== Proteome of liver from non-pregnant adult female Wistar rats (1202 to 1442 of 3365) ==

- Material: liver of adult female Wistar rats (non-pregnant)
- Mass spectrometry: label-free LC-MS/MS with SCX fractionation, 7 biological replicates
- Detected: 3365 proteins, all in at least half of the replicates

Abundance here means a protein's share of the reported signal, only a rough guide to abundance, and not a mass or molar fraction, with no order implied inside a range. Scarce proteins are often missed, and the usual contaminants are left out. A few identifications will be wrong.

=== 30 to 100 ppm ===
Symbol	Protein name
A1bgl1	Alpha-1-B glycoprotein like 1
Acp2	Lysosomal acid phosphatase
Actr1b	Beta-centractin
Adh1c	Alcohol dehydrogenase 1
Adh6	Alcohol dehydrogenase 6
Aimp2	Aminoacyl tRNA synthase complex-interacting multifunctional protein 2
Akr1b1	Aldo-keto reductase family 1 member B1
Akr1c15	Aldo-keto reductase family 1 member C15
Anxa1	Annexin A1
Ap1m1	AP-1 complex subunit mu-1
Apex1	DNA repair nuclease/redox regulator APEX1
Api5	Apoptosis inhibitor 5
Apoc3	Apolipoprotein C-III
Arf5	ADP-ribosylation factor 5
Arf6	ADP-ribosylation factor 6
Arfgef2	Brefeldin A-inhibited guanine nucleotide-exchange protein 2
Arpc5l	Actin-related protein 2/3 complex subunit 5-like protein
Asph	Aspartyl/asparaginyl beta-hydroxylase
Atl2	Atlastin GTPase 2
Atp1b1	Sodium/potassium-transporting ATPase subunit beta-1
Atp1b3	Sodium/potassium-transporting ATPase subunit beta-3
Bag3	
Bcap31	
Bdh2	Dehydrogenase/reductase SDR family member 6
Bgn	Biglycan
Blmh	Bleomycin hydrolase
Blvra	Biliverdin reductase A
Btf3	Transcription factor BTF3
Btf3l4	Transcription factor BTF3
Cars1	Cysteine--tRNA ligase, cytoplasmic
Cbr1	Carbonyl reductase [NADPH] 1
Cbr4	3-oxoacyl-[acyl-carrier-protein] reductase
Cdk5rap3	CDK5 regulatory subunit-associated protein 3
Cdv3	Protein CDV3 homolog
Ceacam1	Cell adhesion molecule CEACAM1
Cers2	Ceramide synthase 2
Cgn	Cingulin
Chchd3	Coiled-coil-helix-coiled-coil-helix domain containing 3
Chchd4	Mitochondrial intermembrane space import and assembly protein 40
Chordc1	Cysteine and histidine-rich domain-containing protein 1
Clic1	Chloride intracellular channel protein 1
Clint1	Enthoprotin
Cmas	N-acylneuraminate cytidylyltransferase
Copg2	Coatomer subunit gamma-2
Cops2	COP9 signalosome complex subunit 2
Cops4	COP9 signalosome complex subunit 4
Copz1	Coatomer subunit zeta
Crat	Carnitine O-acetyltransferase
Csnk2a1	Casein kinase II subunit alpha
Ctsl	Procathepsin L
Cttn	Src substrate cortactin
Cul4a	Cullin-4A
Cyp2c6v1	
Cyp4f4	Cytochrome P450 4F4
Cyp8b1	Cytochrome P450 family 8 subfamily B member 1
Dao	D-amino-acid oxidase
Dctn2	Dynactin subunit 2
Ddx17	RNA helicase
Ddx6	Probable ATP-dependent RNA helicase DDX6
Decr2	Peroxisomal 2,4-dienoyl-CoA reductase [(3E)-enoyl-CoA-producing]
Dera	deoxyribose-phosphate aldolase
Dhcr24	Delta(24)-sterol reductase
Dhx9	RNA helicase
Diaph1	Protein diaphanous homolog 1
Dnaja2	DnaJ homolog subfamily A member 2
Dnaja3	DnaJ homolog subfamily A member 3, mitochondrial
Dnajc13	DnaJ heat shock protein family (Hsp40) member C13
Dtx3l	E3 ubiquitin-protein ligase
Dync1i2	Cytoplasmic dynein 1 intermediate chain 2
Eea1	Early endosome antigen 1
Egfr	Receptor protein-tyrosine kinase
Eif3e	Eukaryotic translation initiation factor 3 subunit E
Eif3g	Eukaryotic translation initiation factor 3 subunit G
Eif3h	Eukaryotic translation initiation factor 3 subunit H
Eif3j	Eukaryotic translation initiation factor 3 subunit J
Eif4a3	Eukaryotic initiation factor 4A-III
Eif4e	Eukaryotic translation initiation factor 4E
Eif4h	Eukaryotic translation initiation factor 4H
Eif5b	Eukaryotic translation initiation factor 5B
Eloc	Elongin-C
Emc1	ER membrane protein complex subunit 1
Epb41l2	Erythrocyte membrane protein band 4.1-like 2
Erap1	Endoplasmic reticulum aminopeptidase 1
Ero1a	ERO1-like protein alpha
Fads2	Acyl-CoA 6-desaturase
Fam162a	Protein FAM162A
Fcgr2	Low affinity immunoglobulin gamma Fc region receptor II
Fech	Ferrochelatase
Fermt2	FERM domain containing kindlin 2
Fggy	FGGY carbohydrate kinase domain-containing protein
G3bp1	Ras GTPase-activating protein-binding protein 1
Gck	Hexokinase-4
Get3	ATPase Get3
Gfm1	Elongation factor G, mitochondrial
Glb1	Beta-galactosidase
Gorasp2	Golgi reassembly-stacking protein 2
Gpd2	Glycerol-3-phosphate dehydrogenase, mitochondrial
Gsta5	Glutathione S-transferase alpha-5
H1-0	Histone H1.0
Hacd3	Very-long-chain (3R)-3-hydroxyacyl-CoA dehydratase
Hexa	Beta-hexosaminidase subunit alpha
Hexb	Beta-hexosaminidase subunit beta
Hmox2	Heme oxygenase 2
Hnrnpll	Heterogeneous nuclear ribonucleoprotein L-like
Hp1bp3	Heterochromatin protein 1-binding protein 3
Hrg	Histidine-rich glycoprotein
Hsd17b12	Very-long-chain 3-oxoacyl-CoA reductase
Hsd17b7	3-keto-steroid reductase/17-beta-hydroxysteroid dehydrogenase 7
Hsd17b8	(3R)-3-hydroxyacyl-CoA dehydrogenase
Hspg2	Heparan sulfate proteoglycan 2
Idh3g	Isocitrate dehydrogenase [NAD] subunit gamma 1, mitochondrial
Ilk	Scaffold protein ILK
Ilvbl	2-hydroxyacyl-CoA lyase 2
Iqgap1	
Itga1	Integrin alpha-1
Itih2	Inter-alpha-trypsin inhibitor heavy chain 2
Itih3	Inter-alpha-trypsin inhibitor heavy chain H3
Iyd	Iodotyrosine deiodinase 1
Kif13b	Kinesin-like protein
Kng1	Kininogen-1
L2hgdh	L-2-hydroxyglutarate dehydrogenase, mitochondrial
Lamp2	Lysosome-associated membrane glycoprotein 2
Lgals9	Galectin-9
Lima1	LIM domain and actin-binding protein 1
Lpp	Lipoma-preferred partner homolog
Lrpap1	Alpha-2-macroglobulin receptor-associated protein
Man2b1	Alpha-mannosidase
Map1	T-kininogen 1
Mcts1	Malignant T-cell-amplified sequence 1
Metap1	Methionine aminopeptidase 1
Mia2	MIA SH3 domain ER export factor 2
Mia3	MIA SH3 domain ER export factor 3
Mthfs	5-formyltetrahydrofolate cyclo-ligase
Mylk	Myosin light chain kinase, smooth muscle
Myo1d	Unconventional myosin-Id
Naprt	Nicotinate phosphoribosyltransferase
Ndufa13	NADH dehydrogenase [ubiquinone] 1 alpha subcomplex subunit 13
Ndufa6	NADH dehydrogenase [ubiquinone] 1 alpha subcomplex subunit 6
Ndufb7	NADH dehydrogenase [ubiquinone] 1 beta subcomplex subunit 7
Ndufs8	NADH dehydrogenase [ubiquinone] iron-sulfur protein 8, mitochondrial
Nfs1	Cysteine desulfurase
Nmt1	Glycylpeptide N-tetradecanoyltransferase 1
Nono	Non-POU domain-containing octamer-binding protein
Nop56	Nucleolar protein 56
Npc2	NPC intracellular cholesterol transporter 2
Npepps	Aminopeptidase
Nploc4	Nuclear protein localization protein 4 homolog
Nt5e	5'-nucleotidase
Nudt5	ADP-sugar pyrophosphatase
Nup205	Nucleoporin 205
Ociad1	OCIA domain-containing protein 1
Ostf1	Osteoclast-stimulating factor 1
Otub1	Ubiquitin thioesterase OTUB1
Pacsin2	Protein kinase C and casein kinase substrate in neurons 2 protein
Pak2	Serine/threonine-protein kinase PAK 2
Pals2	Protein associated with LIN7 2, MAGUK p55 family member
Parp1	Poly [ADP-ribose] polymerase 1
Pdcd5	Programmed cell death protein 5
Pik3r4	Phosphoinositide 3-kinase regulatory subunit 4
Pitpna	Phosphatidylinositol transfer protein alpha isoform
Pitpnb	Phosphatidylinositol transfer protein beta isoform
Pmpcb	Mitochondrial-processing peptidase subunit beta
Pnpo	Pyridoxine-5'-phosphate oxidase
Pnpt1	Polyribonucleotide nucleotidyltransferase 1, mitochondrial
Poldip2	Polymerase delta-interacting protein 2
Ppm1a	Protein phosphatase 1A
Ppp2ca	Serine/threonine-protein phosphatase 2A catalytic subunit alpha isoform
Prkab1	5'-AMP-activated protein kinase subunit beta-1
Prkar1a	cAMP-dependent protein kinase type I-alpha regulatory subunit
Prpf19	Pre-mRNA-processing factor 19
Prpf8	Pre-mRNA-processing-splicing factor 8
Psmb7	Proteasome subunit beta type-7
Psmb8	Proteasome subunit beta type-8
Psmd9	26S proteasome non-ATPase regulatory subunit 9
Ptpn6	Tyrosine-protein phosphatase non-receptor type 6
Pxmp2	Peroxisomal membrane protein 2
Rab1b	Ras-related protein Rab-1B
Ranbp2	E3 SUMO-protein ligase RanBP2
Rangap1	RAN GTPase activating protein 1
Rbbp7	Histone-binding protein RBBP7
Rbmxrtl/Rbmxl1	RNA-binding motif protein, X chromosome retrogene-like
Rbp4	Retinol-binding protein 4
Rig1	RNA helicase
Rmdn1	Regulator of microtubule dynamics protein 1
Rmdn3	Regulator of microtubule dynamics protein 3
Rpl29	Large ribosomal subunit protein eL29
Rpl37a	Large ribosomal subunit protein eL43
Rps15	Small ribosomal subunit protein uS19
Rrm1	Ribonucleoside-diphosphate reductase
Samm50	Sorting and assembly machinery component 50 homolog
Scfd1	Sec1 family domain-containing protein 1
Scly	Selenocysteine lyase
Sdf2l1	Stromal cell-derived factor 2-like 1
Sec16b	Protein transport protein Sec16B
Sephs1	Selenide, water dikinase 1
Septin11	Septin-11
Septin9	Septin-9
Sf3a1	Splicing factor 3A subunit 1
Sh3bgrl	SH3 domain-binding glutamic acid-rich-like protein
Shpk	
Slc25a4	ADP/ATP translocase 1
Slc2a2	Solute carrier family 2, facilitated glucose transporter member 2
Slc38a3	Sodium-coupled neutral amino acid transporter 3
Snrpd3	Small nuclear ribonucleoprotein Sm D3
Snx9	
Sorbs2	Sorbin and SH3 domain-containing protein 2
Sqle	Squalene monooxygenase
Srp68	Signal recognition particle subunit SRP68
Srpra	Signal recognition particle receptor subunit alpha
Srr	Serine racemase
Srsf1	Serine/arginine-rich splicing factor 1
Ssb	Lupus La protein homolog
Sub1	Activated RNA polymerase II transcriptional coactivator p15
Tanc2	Protein TANC2
Tdo2	Tryptophan 2,3-dioxygenase
Tgfbi	Transforming growth factor-beta-induced protein ig-h3
Timm9	Mitochondrial import inner membrane translocase subunit Tim9
Tm9sf2	Transmembrane 9 superfamily member 2
Tm9sf3	Transmembrane 9 superfamily member
Tmem256	Transmembrane protein 256
Tmpo	Lamina-associated polypeptide 2, isoform beta
Tor1aip2	Torsin-1A-interacting protein 2
Tpm1	Tropomyosin alpha-1 chain
Trim28	Transcription intermediary factor 1-beta
Txn2	Thioredoxin, mitochondrial
Uba6	Ubiquitin-like modifier-activating enzyme 6
Ube2d2/Ube2d3/Ube2d1/…	Ubiquitin-conjugating enzyme E2 D2
Ube2i	SUMO-conjugating enzyme UBC9
Ube2m	
Ube2v2	Ubiquitin-conjugating enzyme E2 variant 2
Ubqln1	Ubiquilin-1
Uchl3	Ubiquitin carboxyl-terminal hydrolase isozyme L3
Ufc1	Ubiquitin-fold modifier-conjugating enzyme 1
Ugt1a6	
Umps	
Usp14	Ubiquitin carboxyl-terminal hydrolase
Vps26a	Vacuolar protein sorting-associated protein 26A
Vps29	Vacuolar protein sorting-associated protein 29
Vwa8	von Willebrand factor A domain-containing protein 8
Wars1	Tryptophan--tRNA ligase, cytoplasmic
Xpnpep1	Xaa-Pro aminopeptidase 1